== Mus musculus Casp9 (Caspase-9) [Q8C3Q9] ==

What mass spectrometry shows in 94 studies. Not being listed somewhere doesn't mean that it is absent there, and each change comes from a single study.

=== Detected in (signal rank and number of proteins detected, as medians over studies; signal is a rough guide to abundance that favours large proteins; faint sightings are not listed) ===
primary neurons; no. 1400 of 9200 (1 study)
mast cells; no. 1800 of 6600 (1 study)
RAW264.7 cells; no. 2200 of 6200 (1 study)
mini-oocytes; no. 2500 of 6000 (1 study)
C2C12 cells; no. 2700 of 6100 (2 studies, 2600 to 2700)
immortalized bone marrow-derived macrophages; no. 2900 of 6300 (1 study)
Hepa 1-6 cells; no. 2600 of 4500 (1 study)
J774A.1 cells; no. 3000 of 5900 (1 study)
spinal cord macrophages; no. 3600 of 8400 (1 study)
spinal cord; no. 3300 of 6900 (1 study)
BMA3.1A7 cells; no. 3100 of 5500 (1 study)
IMG microglial cells; no. 3800 of 7700 (2 studies)
preosteoclasts; no. 3300 of 5600 (1 study)
testis; no. 4200 of 8900 (2 studies, 3700 to 4800)
macrophages; no. 3400 of 5500 (2 studies, 3100 to 3600)
brain endothelial cells; no. 3900 of 7200 (1 study)
ML-1 cells; no. 3800 of 7000 (1 study)
BV-2 cells; no. 4000 of 7100 (2 studies, 3200 to 4800)
hippocampus; no. 4000 of 6800 (1 study)
skin fibroblasts; no. 3500 of 5400 (1 study)
hepatoma cells; no. 4600 of 8600 (1 study)
cultured microglia; no. 4100 of 7000 (1 study)
cortex; no. 4000 of 6700 (1 study)
liver; no. 4200 of 7200 (16 studies, middle half 3700 to 4400)
splenic red pulp macrophages; no. 4000 of 6400 (1 study)
ovary; no. 4500 of 7900 (1 study)
bone marrow-derived macrophages; no. 4000 of 6300 (6 studies, 3300 to 5000)
γδT17 cells; no. 4000 of 6100 (1 study)
gonadal white adipocytes; no. 4500 of 7600 (1 study)
podocytes; no. 4400 of 7400 (1 study)
kidney; no. 4300 of 7100 (6 studies, 3200 to 6100)
gonadal adipose tissue; no. 4200 of 6400 (1 study)
E0771 cells; no. 4100 of 6000 (1 study)
bone marrow inflammatory monocytes; no. 4300 of 6700 (1 study)
glomerulus; no. 4200 of 6300 (3 studies, 2900 to 5700)
cytotoxic T cells; no. 4200 of 6000 (1 study)
spermatogonia; no. 4600 of 7300 (1 study)
embryonic stem cells; no. 4400 of 6500 (2 studies, 3300 to 5500)
visceral adipose tissue; no. 5100 of 8700 (1 study)
kidney glomerulus; no. 5100 of 8800 (1 study)
MH22a cells; no. 4400 of 6300 (1 study)
anterior presomitic mesoderm; no. 4800 of 7500 (1 study)
glomeruli; no. 5500 of 9700 (1 study)
subcutaneous adipose tissue; no. 5200 of 8700 (1 study)
somites; no. 4800 of 7500 (1 study)
lung; no. 4900 of 7700 (2 studies, 3800 to 6000)
retina; no. 4900 of 7700 (1 study)
embryonic fibroblasts; no. 5000 of 7700 (3 studies, 4300 to 6100)
posterior presomitic mesoderm; no. 4900 of 7400 (1 study)
microglia; no. 4900 of 7400 (3 studies, 4500 to 5400)
pancreatic islets; no. 5300 of 8500 (2 studies, 4700 to 5800)
MIN6 cells; no. 5400 of 8300 (1 study)
intestine; no. 5300 of 7800 (2 studies, 5100 to 5600)
dorsal root ganglion; no. 5800 of 8800 (2 studies, 5200 to 6400)
blood progenitor cells; no. 5700 of 8300 (1 study)
cortical neurons; no. 5800 of 8600 (1 study)
spleen; no. 6000 of 8600 (3 studies, 5000 to 6000)

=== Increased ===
TLR9 ligand added vs none, in wild-type B cells stimulated with anti-IgM and anti-CD40 — splenic CD23+ B cells from mice, purified and stimulated in vitro — 1.5× (n=4)
TLR9 ligand added vs none, in Rock1 knockout B cells stimulated with anti-IgM and anti-CD40 — splenic CD23+ B cells from mice, purified and stimulated in vitro — 1.4× (n=4)
Compound 27 Elovl1 inhibitor (7 days) vs vehicle — membrane fraction of bone marrow cells from INR leukemic mice co-cultured with bone marrow endothelial cells — 1.6× (n=3)
50 nM rapamycin (40 h) vs DMSO in Elp3 knockout cells — mouse EPP2 pancreatic cancer cells with doxycycline-induced Cas9 — 1.6× (n=5)
differentiated enterocyte-like state (Wnt inhibition with IWP-2) vs crypt-like state (Wnt stimulation with CHIR99021) — mini-gut organoids grown from mouse Lgr5+ intestinal stem cells in Matrigel — 1.8× (n=3)
differentiated (Wnt inhibition, IWP-2) vs crypt-like (Wnt stimulation, CHIR99021) — mini-gut organoids grown in Matrigel from mouse Lgr5+ intestinal stem cells — 1.8× (n=3)
4F mini-oocytes (day 21) vs in vivo fully grown oocytes — oocyte-like cells (mini-oocytes) induced in culture from mouse embryonic stem cells vs fully grown oocytes collected from ovaries of mice — 3.2× (n=3)
8F mini-oocytes (day 21) vs in vivo fully grown oocytes — oocyte-like cells (mini-oocytes) induced in culture from mouse embryonic stem cells vs fully grown oocytes collected from ovaries of mice — 2.4× (n=3)

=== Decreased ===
LPS and IL-4 (24 h) vs naive — CD19+ B cells sorted from lymph nodes of adult C57BL/6 mice — 1.7× (n=3)
anti-CD40 + IL-4 (40 h) vs naive — B cells purified from lymph nodes of adult C57BL/6 mice — 1.8× (n=3)
anti-IgM + anti-CD40 + IL-4 (40 h) vs naive — B cells purified from lymph nodes of adult C57BL/6 mice — 2.9× (n=3)
anti-IgM + IL-4 (40 h) vs naive — B cells purified from lymph nodes of adult C57BL/6 mice — 2.2× (n=3)
CD3/CD28 activation for 48 h vs non-stimulated, empty vector — primary CD4+ T cells from mice transduced with an empty vector — 2.5× (n=4)
CD3/CD28 stimulation for 48 h vs not stimulated, Foxk1 knockout — CD8+ T cells from wild-type mice — 2.1× (n=4)
72 h of epiblast-like cell induction vs untreated — mouse embryonic stem cells (E14TG2a) differentiated towards epiblast-like cells — 2× (n=4)
wild-type Citrobacter rodentium infection vs uninfected — intestinal epithelial cells isolated from the colon of mice — 1.4× (n=2)
4 weeks vs 1 week of age — kidney of C57BL/6J mice — 1.6× (n=10)
low arginine vs normal arginine medium, both with GCN2iB — mouse MBEC4 brain microvascular endothelial cells — 1.6× (n=3)

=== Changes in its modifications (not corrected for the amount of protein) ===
S341 phosphorylation (Q8C3Q9): quizartinib (24 h) vs untreated — mouse Ba/F3 cells expressing FLT3-ITD with the insertion in the juxtamembrane domain — 2.6× higher (n=4)